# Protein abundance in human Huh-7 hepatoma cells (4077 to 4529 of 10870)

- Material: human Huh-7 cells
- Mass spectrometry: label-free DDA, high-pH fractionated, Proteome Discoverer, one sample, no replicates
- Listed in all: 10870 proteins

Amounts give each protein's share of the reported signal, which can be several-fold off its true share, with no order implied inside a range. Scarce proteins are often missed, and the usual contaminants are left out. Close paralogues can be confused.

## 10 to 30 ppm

| gene name | protein |
| --- | --- |
| ABCB8 | Mitochondrial potassium channel ATP-binding subunit |
| ABCD1 | ATP-binding cassette sub-family D member 1 |
| ABT1 | Activator of basal transcription 1 |
| ACAD10 | Acyl-CoA dehydrogenase family member 10 |
| ACAD8 | Isobutyryl-CoA dehydrogenase, mitochondrial |
| ACTR8 | Actin-related protein 8 |
| ACVR1 | Activin receptor type-1 |
| ACY3 | N-acyl-aromatic-L-amino acid amidohydrolase (carboxylate-forming) |
| AFTPH | Aftiphilin |
| ALAS1 | 5-aminolevulinate synthase, non-specific, mitochondrial |
| ALG1 | Chitobiosyldiphosphodolichol beta-mannosyltransferase |
| ALG11 | GDP-Man:Man(3)GlcNAc(2)-PP-Dol alpha-1,2-mannosyltransferase |
| ALS2 | Alsin |
| AMBRA1 | Activating molecule in BECN1-regulated autophagy protein 1 |
| AMFR | E3 ubiquitin-protein ligase AMFR |
| ANAPC5 | Anaphase-promoting complex subunit 5 |
| ANK3 | Ankyrin-3 |
| ANKMY2 | Ankyrin repeat and MYND domain-containing protein 2 |
| ANKRD50 | Ankyrin repeat domain-containing protein 50 |
| ANTXR2 | Anthrax toxin receptor 2 |
| AP5Z1 | AP-5 complex subunit zeta-1 |
| APOO | MICOS complex subunit MIC26 |
| ARAF | Serine/threonine-protein kinase A-Raf |
| ARB2A | Cotranscriptional regulator ARB2A |
| ARFGEF3 | Brefeldin A-inhibited guanine nucleotide-exchange protein 3 |
| ARHGEF10L | Rho guanine nucleotide exchange factor 10-like protein |
| ARHGEF16 | Rho guanine nucleotide exchange factor 16 |
| ARHGEF17 | Rho guanine nucleotide exchange factor 17 |
| ARHGEF7 | Rho guanine nucleotide exchange factor 7 |
| ARID4A | AT-rich interactive domain-containing protein 4A |
| ARL6IP5 | PRA1 family protein 3 |
| ARL8B | ADP-ribosylation factor-like protein 8B |
| ARVCF | Splicing regulator ARVCF |
| ASAP1 | Arf-GAP with SH3 domain, ANK repeat and PH domain-containing protein 1 |
| ASCC1 | Activating signal cointegrator 1 complex subunit 1 |
| ASPM | Abnormal spindle-like microcephaly-associated protein |
| ASRGL1 | Isoaspartyl peptidase/L-asparaginase |
| ASXL1 | Polycomb group protein ASXL1 |
| ATP5F1EP2 | ATP synthase subunit epsilon-like protein, mitochondrial |
| ATP6AP1 | V-type proton ATPase subunit S1 |
| ATP6V0A2 | V-type proton ATPase 116 kDa subunit a 2 |
| ATP7B | Copper-transporting ATPase 2 |
| BDH2 | Dehydrogenase/reductase SDR family member 6 |
| BLOC1S2 | Biogenesis of lysosome-related organelles complex 1 subunit 2 |
| BPHL | Serine hydrolase BPHL |
| BRCA1 | Breast cancer type 1 susceptibility protein |
| C11orf98 | Uncharacterized protein C11orf98 |
| C1GALT1 | Glycoprotein-N-acetylgalactosamine 3-beta-galactosyltransferase 1 |
| C2orf49 | Ashwin |
| C8orf33 | UPF0488 protein C8orf33 |
| CACTIN | Splicing factor Cactin |
| CAMSAP2 | Calmodulin-regulated spectrin-associated protein 2 |
| CARNMT1 | Carnosine N-methyltransferase |
| CASKIN2 | Caskin-2 |
| CCHCR1 | Coiled-coil alpha-helical rod protein 1 |
| CCPG1 | Cell cycle progression protein 1 |
| CCZ1B | Vacuolar fusion protein CCZ1 homolog B |
| CDC123 | Translation initiation factor eIF2 assembly protein |
| CDC16 | Cell division cycle protein 16 homolog |
| CDC23 | Cell division cycle protein 23 homolog |
| CDCA3 | Cell division cycle-associated protein 3 |
| CDH1 | Cadherin-1 |
| CDK13 | Cyclin-dependent kinase 13 |
| CDK7 | Cyclin-dependent kinase 7 |
| CEP170B | Centrosomal protein of 170 kDa protein B |
| CEP250 | Centrosome-associated protein CEP250 |
| CEP350 | Centrosome-associated protein 350 |
| CEP55 | Centrosomal protein of 55 kDa |
| CEP76 | Centrosomal protein of 76 kDa |
| CEP85 | Centrosomal protein of 85 kDa |
| CGGBP1 | CGG triplet repeat-binding protein 1 |
| CHAF1B | Chromatin assembly factor 1 subunit B |
| CHCHD4 | Mitochondrial intermembrane space import and assembly protein 40 |
| CHCHD6 | MICOS complex subunit MIC25 |
| CHID1 | Chitinase domain-containing protein 1 |
| CHMP1B | Charged multivesicular body protein 1b |
| CHMP2B | Charged multivesicular body protein 2b |
| CHMP7 | Charged multivesicular body protein 7 |
| CIB1 | Calcium and integrin-binding protein 1 |
| CIC | Protein capicua homolog |
| CIZ1 | Cip1-interacting zinc finger protein |
| CLCN3 | H(+)/Cl(-) exchange transporter 3 |
| CLSPN | Claspin |
| CMBL | Carboxymethylenebutenolidase homolog |
| CNOT10 | CCR4-NOT transcription complex subunit 10 |
| CNOT11 | CCR4-NOT transcription complex subunit 11 |
| CNOT8 | CCR4-NOT transcription complex subunit 8 |
| COMMD9 | COMM domain-containing protein 9 |
| COQ6 | Ubiquinone biosynthesis monooxygenase COQ6, mitochondrial |
| COQ8B | Atypical kinase COQ8B, mitochondrial |
| CREB1 | Cyclic AMP-responsive element-binding protein 1 |
| CREBBP | CREB-binding protein |
| CRIM1 | Cysteine-rich motor neuron 1 protein |
| CRYZL1 | Quinone oxidoreductase-like protein 1 |
| CTDSPL2 | CTD small phosphatase-like protein 2 |
| CTH | Cystathionine gamma-lyase |
| CTNNAL1 | Alpha-catulin |
| CTTNBP2NL | CTTNBP2 N-terminal-like protein |
| CUL7 | Cullin-7 |
| CUSTOS | Protein CUSTOS |
| CXXC1 | CXXC-type zinc finger protein 1 |
| DCAF16 | DDB1- and CUL4-associated factor 16 |
| DDB2 | DNA damage-binding protein 2 |
| DDX28 | Probable ATP-dependent RNA helicase DDX28 |
| DHRS7B | Dehydrogenase/reductase SDR family member 7B |
| DNAJB2 | DnaJ homolog subfamily B member 2 |
| DOCK1 | Dedicator of cytokinesis protein 1 |
| DUS1L | tRNA-dihydrouridine(16/17) synthase [NAD(P)(+)]-like |
| DUSP11 | RNA/RNP complex-1-interacting phosphatase |
| DUSP12 | Dual specificity protein phosphatase 12 |
| DYRK1A | Dual specificity tyrosine-phosphorylation-regulated kinase 1A |
| ECD | Protein ecdysoneless homolog |
| ECSIT | Evolutionarily conserved signaling intermediate in Toll pathway, mitochondrial |
| EDEM3 | ER degradation-enhancing alpha-mannosidase-like protein 3 |
| EFHD1 | EF-hand domain-containing protein D1 |
| EFR3A | Protein EFR3 homolog A |
| ELOA | Elongin-A |
| EML2 | Echinoderm microtubule-associated protein-like 2 |
| EPB41 | Protein 4.1 |
| EPB41L1 | Band 4.1-like protein 1 |
| EPCAM | Epithelial cell adhesion molecule |
| EPDR1 | Mammalian ependymin-related protein 1 |
| ERGIC2 | Endoplasmic reticulum-Golgi intermediate compartment protein 2 |
| ESPL1 | Separin |
| ESRP2 | Epithelial splicing regulatory protein 2 |
| ESS2 | Splicing factor ESS-2 homolog |
| ETFDH | Electron transfer flavoprotein-ubiquinone oxidoreductase, mitochondrial |
| FAM107B | Protein FAM107B |
| FAM120B | Constitutive coactivator of peroxisome proliferator-activated receptor gamma |
| FARP2 | FERM, ARHGEF and pleckstrin domain-containing protein 2 |
| FBH1 | F-box DNA helicase 1 |
| FBXL12 | F-box/LRR-repeat protein 12 |
| FBXO11 | F-box only protein 11 |
| FBXO22 | F-box only protein 22 |
| FDXR | NADPH:adrenodoxin oxidoreductase, mitochondrial |
| FHOD1 | FH1/FH2 domain-containing protein 1 |
| FLAD1 | FAD synthase |
| FNBP4 | Formin-binding protein 4 |
| FNTB | Protein farnesyltransferase subunit beta |
| FST | Follistatin |
| FURIN | Furin |
| FYTTD1 | UAP56-interacting factor |
| GALT | Galactose-1-phosphate uridylyltransferase |
| GBA2 | Non-lysosomal glucosylceramidase |
| GEMIN2 | Gem-associated protein 2 |
| GET4 | Golgi to ER traffic protein 4 homolog |
| GGPS1 | Geranylgeranyl pyrophosphate synthase |
| GHDC | GH3 domain-containing protein |
| GLTPD2 | Glycolipid transfer protein domain-containing protein 2 |
| GPAA1 | GPI-anchor transamidase component GPAA1 |
| GPAT4 | Glycerol-3-phosphate acyltransferase 4 |
| GRB10 | Growth factor receptor-bound protein 10 |
| GRN | Progranulin |
| GSE1 | Genetic suppressor element 1 |
| GSK3A | Glycogen synthase kinase-3 alpha |
| GSTM4 | Glutathione S-transferase Mu 4 |
| GTF2E1 | General transcription factor IIE subunit 1 |
| GTF2H1 | General transcription factor IIH subunit 1 |
| GTPBP3 | 5-taurinomethyluridine-[tRNA] synthase subunit GTPB3, mitochondrial |
| GTSE1 | G2 and S phase-expressed protein 1 |
| GXYLT1 | Glucoside xylosyltransferase 1 |
| HABP2 | Factor VII-activating protease |
| HACD2 | Very-long-chain (3R)-3-hydroxyacyl-CoA dehydratase 2 |
| HECTD4 | Probable E3 ubiquitin-protein ligase HECTD4 |
| HIC2 | Hypermethylated in cancer 2 protein |
| HIP1 | Huntingtin-interacting protein 1 |
| HLCS | Biotin--protein ligase |
| HMCES | Abasic site processing protein HMCES |
| HMG20A | High mobility group protein 20A |
| HOMER3 | Homer protein homolog 3 |
| HPS3 | BLOC-2 complex member HPS3 |
| HS1BP3 | HCLS1-binding protein 3 |
| HSD17B7 | 3-keto-steroid reductase/17-beta-hydroxysteroid dehydrogenase 7 |
| IBA57 | Iron-sulfur cluster assembly factor IBA57, mitochondrial |
| IBTK | Inhibitor of Bruton tyrosine kinase |
| IGFBP4 | Insulin-like growth factor-binding protein 4 |
| IKBKG | NF-kappa-B essential modulator |
| INTS14 | Integrator complex subunit 14 |
| INTS5 | Integrator complex subunit 5 |
| IRAG2 | Inositol 1,4,5-triphosphate receptor associated 2 |
| ITFG1 | T-cell immunomodulatory protein |
| ITM2C | Integral membrane protein 2C |
| JUN | Transcription factor Jun |
| JUND | Transcription factor JunD |
| KANK4 | KN motif and ankyrin repeat domain-containing protein 4 |
| KATNB1 | Katanin p80 WD40 repeat-containing subunit B1 |
| KCT2 | Keratinocyte-associated transmembrane protein 2 |
| KCTD20 | BTB/POZ domain-containing protein KCTD20 |
| KDM6A | Lysine-specific demethylase 6A |
| KGD4 | Alpha-ketoglutarate dehydrogenase component 4 |
| KHDC4 | KH homology domain-containing protein 4 |
| KIAA1671 | Uncharacterized protein KIAA1671 |
| KIF20B | Kinesin-like protein KIF20B |
| KIF3A | Kinesin-like protein KIF3A |
| KPNA6 | Importin subunit alpha-7 |
| KTI12 | Protein KTI12 homolog |
| LAMTOR3 | Ragulator complex protein LAMTOR3 |
| LAMTOR5 | Ragulator complex protein LAMTOR5 |
| LAPTM4A | Lysosomal-associated transmembrane protein 4A |
| LCLAT1 | Lysocardiolipin acyltransferase 1 |
| LENG8 | Leukocyte receptor cluster member 8 |
| LHPP | Phospholysine phosphohistidine inorganic pyrophosphate phosphatase |
| LIG4 | DNA ligase 4 |
| LPIN2 | Phosphatidate phosphatase LPIN2 |
| LRCH1 | Leucine-rich repeat and calponin homology domain-containing protein 1 |
| MAEA | E3 ubiquitin-protein transferase MAEA |
| MAGEB2 | Melanoma-associated antigen B2 |
| MAGT1 | Dolichyl-diphosphooligosaccharide--protein glycosyltransferase subunit MAGT1 |
| MAIP1 | m-AAA protease-interacting protein 1, mitochondrial |
| MAP4K5 | Mitogen-activated protein kinase kinase kinase kinase 5 |
| MAP7D3 | MAP7 domain-containing protein 3 |
| MAPK7 | Mitogen-activated protein kinase 7 |
| MAPKAPK2 | MAP kinase-activated protein kinase 2 |
| MAZ | Myc-associated zinc finger protein |
| MCM10 | Protein MCM10 homolog |
| MEAK7 | MTOR-associated protein MEAK7 |
| MED14 | Mediator of RNA polymerase II transcription subunit 14 |
| MED24 | Mediator of RNA polymerase II transcription subunit 24 |
| METTL14 | N(6)-adenosine-methyltransferase non-catalytic subunit METTL14 |
| MID1IP1 | Mid1-interacting protein 1 |
| MIDEAS | Mitotic deacetylase-associated SANT domain protein |
| MOCS3 | Adenylyltransferase and sulfurtransferase MOCS3 |
| MORF4L2 | Mortality factor 4-like protein 2 |
| MPG | DNA-3-methyladenine glycosylase |
| MPHOSPH8 | M-phase phosphoprotein 8 |
| MPI | Mannose-6-phosphate isomerase |
| MRPL21 | Large ribosomal subunit protein bL21m |
| MRPL41 | Large ribosomal subunit protein mL41 |
| MRPL49 | Large ribosomal subunit protein mL49 |
| MRPL54 | Large ribosomal subunit protein mL54 |
| MRPS10 | Small ribosomal subunit protein uS10m |
| MRPS18A | Large ribosomal subunit protein mL66 |
| MRPS24 | Small ribosomal subunit protein uS3m |
| MRTFB | Myocardin-related transcription factor B |
| MSL2 | E3 ubiquitin-protein ligase MSL2 |
| MSRA | Mitochondrial peptide methionine sulfoxide reductase |
| MTCH1 | Mitochondrial carrier homolog 1 |
| MTERF1 | Transcription termination factor 1, mitochondrial |
| MTHFS | 5-formyltetrahydrofolate cyclo-ligase |
| MTM1 | Myotubularin |
| MTRR | Methionine synthase reductase |
| MYRF | Myelin regulatory factor |
| NAGPA | N-acetylglucosamine-1-phosphodiester alpha-N-acetylglucosaminidase |
| NARS2 | Asparaginyl-tRNA synthetase |
| NAV1 | Neuron navigator 1 |
| NCAPH2 | Condensin-2 complex subunit H2 |
| NCKIPSD | NCK-interacting protein with SH3 domain |
| NDRG2 | Protein NDRG2 |
| NDRG4 | Protein NDRG4 |
| NDUFA6 | NADH dehydrogenase [ubiquinone] 1 alpha subcomplex subunit 6 |
| NDUFAF7 | Protein arginine methyltransferase NDUFAF7, mitochondrial |
| NDUFB3 | NADH dehydrogenase [ubiquinone] 1 beta subcomplex subunit 3 |
| NDUFS5 | NADH dehydrogenase [ubiquinone] iron-sulfur protein 5 |
| NEDD9 | Enhancer of filamentation 1 |
| NEK7 | Serine/threonine-protein kinase Nek7 |
| NF2 | Merlin |
| NFX1 | Transcriptional repressor NF-X1 |
| NHSL3 | NHS-like protein 3 |
| NID1 | Nidogen-1 |
| NMI | N-myc-interactor |
| NOL4L | Nucleolar protein 4-like |
| NOM1 | Nucleolar MIF4G domain-containing protein 1 |
| NOP10 | H/ACA ribonucleoprotein complex subunit 3 |
| NPM3 | Nucleoplasmin-3 |
| NR2C2AP | Nuclear receptor 2C2-associated protein |
| NR2F6 | Nuclear receptor subfamily 2 group F member 6 |
| NRP1 | Neuropilin-1 |
| NSD3 | Histone-lysine N-methyltransferase NSD3 |
| NSUN4 | 5-cytosine rRNA methyltransferase NSUN4 |
| NSUN6 | tRNA (cytosine(72)-C(5))-methyltransferase NSUN6 |
| NT5C | 5'(3')-deoxyribonucleotidase, cytosolic type |
| NUDT16L1 | Tudor-interacting repair regulator protein |
| NUDT8 | Mitochondrial coenzyme A diphosphatase NUDT8 |
| OSTM1 | Osteopetrosis-associated transmembrane protein 1 |
| OTUD4 | OTU domain-containing protein 4 |
| OTUD7B | OTU domain-containing protein 7B |
| OVCA2 | Esterase OVCA2 |
| OXR1 | Oxidation resistance protein 1 |
| PAAF1 | Proteasomal ATPase-associated factor 1 |
| PAM16 | Mitochondrial import inner membrane translocase subunit TIM16 |
| PANK3 | Pantothenate kinase 3 |
| PARP2 | Poly [ADP-ribose] polymerase 2 |
| PASK | PAS domain-containing serine/threonine-protein kinase |
| PAXBP1 | PAX3- and PAX7-binding protein 1 |
| PDCD2 | Programmed cell death protein 2 |
| PDE8A | High affinity cAMP-specific and IBMX-insensitive 3',5'-cyclic phosphodiesterase 8A |
| PDF | Peptide deformylase, mitochondrial |
| PDGFRA | Platelet-derived growth factor receptor alpha |
| PDP1 | [Pyruvate dehydrogenase [acetyl-transferring]]-phosphatase 1, mitochondrial |
| PDSS2 | All trans-polyprenyl-diphosphate synthase PDSS2 |
| PECR | Peroxisomal trans-2-enoyl-CoA reductase |
| PFDN4 | Prefoldin subunit 4 |
| PFKFB3 | 6-phosphofructo-2-kinase/fructose-2,6-bisphosphatase 3 |
| PFKP | ATP-dependent 6-phosphofructokinase, platelet type |
| PFN2 | Profilin-2 |
| PHC3 | Polyhomeotic-like protein 3 |
| PHF8 | Histone lysine demethylase PHF8 |
| PIEZO1 | Piezo-type mechanosensitive ion channel component 1 |
| PIGK | GPI-anchor transamidase |
| PIK3CB | Phosphatidylinositol 4,5-bisphosphate 3-kinase catalytic subunit beta isoform |
| PIK3R1 | Phosphatidylinositol 3-kinase regulatory subunit alpha |
| PIKFYVE | 1-phosphatidylinositol 3-phosphate 5-kinase |
| PLCD1 | 1-phosphatidylinositol 4,5-bisphosphate phosphodiesterase delta-1 |
| PLCL2 | Inactive phospholipase C-like protein 2 |
| PLEKHA7 | Pleckstrin homology domain-containing family A member 7 |
| PLEKHG3 | Pleckstrin homology domain-containing family G member 3 |
| PLPP3 | Phospholipid phosphatase 3 |
| PLXNB1 | Plexin-B1 |
| PMS1 | PMS1 protein homolog 1 |
| PNMA3 | Paraneoplastic antigen Ma3 |
| POFUT2 | GDP-fucose protein O-fucosyltransferase 2 |
| POLD2 | DNA polymerase delta subunit 2 |
| POLR2D | DNA-directed RNA polymerase II subunit RPB4 |
| POLR2I | DNA-directed RNA polymerase II subunit RPB9 |
| POLR3D | DNA-directed RNA polymerase III subunit RPC4 |
| PPP1R12C | Protein phosphatase 1 regulatory subunit 12C |
| PPP2CB | Serine/threonine-protein phosphatase 2A catalytic subunit beta isoform |
| PRAF2 | PRA1 family protein 2 |
| PRMT3 | Protein arginine N-methyltransferase 3 |
| PRMT7 | Protein arginine N-methyltransferase 7 |
| PROS1 | Vitamin K-dependent protein S |
| PRPSAP1 | Phosphoribosyl pyrophosphate synthase-associated protein 1 |
| PRR12 | Proline-rich protein 12 |
| PSME3IP1 | PSME3-interacting protein |
| PSMG1 | Proteasome assembly chaperone 1 |
| PTK7 | Inactive tyrosine-protein kinase 7 |
| PUM2 | Pumilio homolog 2 |
| PUS7L | Pseudouridylate synthase PUS7L |
| RAB11FIP5 | Rab11 family-interacting protein 5 |
| RAB12 | Ras-related protein Rab-12 |
| RAB23 | Ras-related protein Rab-23 |
| RAB43 | Ras-related protein Rab-43 |
| RAB4A | Ras-related protein Rab-4A |
| RAB8A | Ras-related protein Rab-8A |
| RABEP2 | Rab GTPase-binding effector protein 2 |
| RABEPK | Rab9 effector protein with kelch motifs |
| RANBP10 | Ran-binding protein 10 |
| RASA1 | Ras GTPase-activating protein 1 |
| RBM15B | Putative RNA-binding protein 15B |
| RBM47 | RNA-binding protein 47 |
| RBM4B | RNA-binding protein 4B |
| RBX1 | E3 ubiquitin-protein ligase RBX1 |
| RDH10 | Retinol dehydrogenase 10 |
| REEP4 | Receptor expression-enhancing protein 4 |
| RIGI | Antiviral innate immune response receptor RIG-I |
| RLIG1 | RNA ligase 1 |
| RMC1 | Regulator of MON1-CCZ1 complex |
| RNASEH2A | Ribonuclease H2 subunit A |
| RNASEH2B | Ribonuclease H2 subunit B |
| RNF113A | E3 ubiquitin-protein ligase RNF113A |
| RNF25 | E3 ubiquitin-protein ligase RNF25 |
| RPAP2 | Putative RNA polymerase II subunit B1 CTD phosphatase RPAP2 |
| RPF1 | Ribosome production factor 1 |
| RPL22L1 | Ribosomal protein eL22-like |
| RPL36AL | Ribosomal protein eL42-like |
| RPS6KB2 | Ribosomal protein S6 kinase beta-2 |
| RRAS2 | Ras-related protein R-Ras2 |
| RTN3 | Reticulon-3 |
| RUFY3 | Protein RUFY3 |
| S100A16 | Protein S100-A16 |
| SASS6 | Spindle assembly abnormal protein 6 homolog |
| SCAMP4 | Secretory carrier-associated membrane protein 4 |
| SCIN | Scinderin |
| SCO2 | Protein SCO2 homolog, mitochondrial |
| SDE2 | Splicing regulator SDE2 |
| SDSL | Serine dehydratase-like |
| SELENOH | Selenoprotein H |
| SELENOO | Protein adenylyltransferase SelO, mitochondrial |
| SETD7 | Histone-lysine N-methyltransferase SETD7 |
| SFT2D3 | Vesicle transport protein SFT2C |
| SGCD | Delta-sarcoglycan |
| SGTB | Small glutamine-rich tetratricopeptide repeat-containing protein beta |
| SH3BGRL2 | SH3 domain-binding glutamic acid-rich-like protein 2 |
| SH3BGRL3 | SH3 domain-binding glutamic acid-rich-like protein 3 |
| SHANK2 | SH3 and multiple ankyrin repeat domains protein 2 |
| SIPA1 | Signal-induced proliferation-associated protein 1 |
| SIRT5 | NAD-dependent protein deacylase sirtuin-5, mitochondrial |
| SLBP | Histone RNA hairpin-binding protein |
| SLC12A7 | Solute carrier family 12 member 7 |
| SLC25A18 | Mitochondrial glutamate carrier 2 |
| SLC2A8 | Solute carrier family 2, facilitated glucose transporter member 8 |
| SLC38A1 | Sodium-coupled neutral amino acid symporter 1 |
| SLC43A1 | Large neutral amino acids transporter small subunit 3 |
| SLC7A1 | High affinity cationic amino acid transporter 1 |
| SLX9 | Ribosome biogenesis protein SLX9 homolog |
| SMAP2 | Stromal membrane-associated protein 2 |
| SMG6 | Telomerase-binding protein EST1A |
| SNX30 | Sorting nexin-30 |
| SOWAHC | Ankyrin repeat domain-containing protein SOWAHC |
| SPATA20 | Spermatogenesis-associated protein 20 |
| SPDL1 | Protein Spindly |
| SPIN1 | Spindlin-1 |
| SRA1 | Steroid receptor RNA activator 1 |
| ST3GAL4 | CMP-N-acetylneuraminate-beta-galactosamide-alpha-2,3-sialyltransferase 4 |
| STEAP3 | Metalloreductase STEAP3 |
| STIM1 | Stromal interaction molecule 1 |
| STIM2 | Stromal interaction molecule 2 |
| STK39 | STE20/SPS1-related proline-alanine-rich protein kinase |
| STK4 | Serine/threonine-protein kinase 4 |
| STRIP1 | Striatin-interacting protein 1 |
| SULT1C4 | Sulfotransferase 1C4 |
| TACC2 | Transforming acidic coiled-coil-containing protein 2 |
| TACO1 | Translational activator of cytochrome c oxidase 1 |
| TADA3 | Transcriptional adapter 3 |
| TAF10 | Transcription initiation factor TFIID subunit 10 |
| TAF2 | Transcription initiation factor TFIID subunit 2 |
| TCF7L2 | Transcription factor 7-like 2 |
| TFCP2 | Alpha-globin transcription factor CP2 |
| TGOLN2 | Trans-Golgi network integral membrane protein 2 |
| TIMM9 | Mitochondrial import inner membrane translocase subunit Tim9 |
| TIMMDC1 | Complex I assembly factor TIMMDC1, mitochondrial |
| TLE1 | Transducin-like enhancer protein 1 |
| TLK1 | Serine/threonine-protein kinase tousled-like 1 |
| TMEM165 | Putative divalent cation/proton antiporter TMEM165 |
| TMEM192 | Transmembrane protein 192 |
| TMEM248 | Transmembrane protein 248 |
| TMUB1 | Transmembrane and ubiquitin-like domain-containing protein 1 |
| TNIP1 | TNFAIP3-interacting protein 1 |
| TOMM5 | Mitochondrial import receptor subunit TOM5 homolog |
| TOX4 | TOX high mobility group box family member 4 |
| TP53RK | EKC/KEOPS complex subunit TP53RK |
| TPST2 | Protein-tyrosine sulfotransferase 2 |
| TRAM1 | Translocating chain-associated membrane protein 1 |
| TRAPPC12 | Trafficking protein particle complex subunit 12 |
| TRIM16 | Tripartite motif-containing protein 16 |
| TRIM27 | Zinc finger protein RFP |
| TRIM47 | E3 ubiquitin-protein ligase TRIM47 |
| TRUB1 | Pseudouridylate synthase TRUB1 |
| TTF2 | Transcription termination factor 2 |
| TUBE1 | Tubulin epsilon chain |
| TUBGCP4 | Gamma-tubulin complex component 4 |
| TUT4 | Terminal uridylyltransferase 4 |
| UBN2 | Ubinuclein-2 |
| UCKL1 | Uridine-cytidine kinase-like 1 |
| UGGT2 | UDP-glucose:glycoprotein glucosyltransferase 2 |
| UPP1 | Uridine phosphorylase 1 |
| UQCC2 | Ubiquinol-cytochrome c reductase complex assembly factor 2 |
| USP1 | Ubiquitin carboxyl-terminal hydrolase 1 |
| VARS2 | Valine--tRNA ligase, mitochondrial |
| VPS50 | Syndetin |
| VRK2 | Serine/threonine-protein kinase VRK2 |
| WDR4 | tRNA (guanine-N(7)-)-methyltransferase non-catalytic subunit WDR4 |
| XPR1 | Solute carrier family 53 member 1 |
| YEATS2 | YEATS domain-containing protein 2 |
| YTHDF1 | YTH domain-containing family protein 1 |
| ZCCHC4 | rRNA N(6)-adenosine-methyltransferase ZCCHC4 |
| ZFYVE1 | Zinc finger FYVE domain-containing protein 1 |
| ZNF106 | Zinc finger protein 106 |
| ZNF217 | Zinc finger protein 217 |
| ZNF24 | Zinc finger protein 24 |
| ZNF384 | Zinc finger protein 384 |
| ZNF644 | Zinc finger protein 644 |
| ZNHIT6 | Box C/D snoRNA protein 1 |